# Arabidopsis thaliana AT5g60160/f15l12_20 (DAP1)

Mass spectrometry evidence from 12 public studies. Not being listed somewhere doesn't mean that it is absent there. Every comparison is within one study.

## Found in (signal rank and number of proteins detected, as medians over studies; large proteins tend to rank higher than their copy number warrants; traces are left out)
mature pollen: no. 620 of 3700 (1 study)
seed: no. 960 of 4600 (2 studies, 610 to 1300)
seedling: no. 1900 of 4800 (4 studies, 1100 to 2100)
leaf: no. 1700 of 3700 (1 study)
whole plant: no. 3900 of 10000 (1 study)

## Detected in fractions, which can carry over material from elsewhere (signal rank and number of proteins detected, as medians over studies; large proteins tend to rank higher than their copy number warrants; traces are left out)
cell suspension culture, soluble fraction: no. 630 of 6000 (1 study)
leaf apoplast, apoplastic fluid: no. 430 of 1800 (1 study)
leaf apoplast, apoplastic fluid (Arabidopsis thaliana with Albugo candida): no. 480 of 2000 (1 study)
leaf apoplast, apoplastic fluid (Arabidopsis thaliana with Albugo laibachii): no. 490 of 2000 (1 study)
seed, monosomes: no. 1500 of 6300 (1 study)

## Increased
Cvi-0 vs Col-0, imbibed seeds, monosomal fraction, in seeds of Arabidopsis thaliana accession Cvi-0 vs seeds of Arabidopsis thaliana accession Col-0: 3.1-fold (n=3)
Cvi-0 vs Col-0, imbibed seeds, polysomal fraction, in seeds of Arabidopsis thaliana accession Cvi-0 vs seeds of Arabidopsis thaliana accession Col-0: 2.2-fold (n=3)
lincomycin vs untreated, in Col-0, in 6-day-old Arabidopsis thaliana Col-0 seedlings: 1.9-fold (n=3)

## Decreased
72 h vs 48 h after imbibition, in seeds of Arabidopsis thaliana Col-0: 1.5-fold (n=3)